## U4/U6 small nuclear ribonucleoprotein Prp31 (prpf31) in Danio rerio

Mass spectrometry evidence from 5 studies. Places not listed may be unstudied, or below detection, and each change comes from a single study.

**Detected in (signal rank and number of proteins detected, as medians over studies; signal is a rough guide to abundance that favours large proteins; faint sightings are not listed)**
- embryo — #1700 of 7700 (1 study)
- larval trunk — #1600 of 6800 (1 study)
- liver — #1500 of 5200 (1 study)
- larva — #2600 of 6000 (1 study)
- PAC2 cells — #2700 of 6400 (1 study)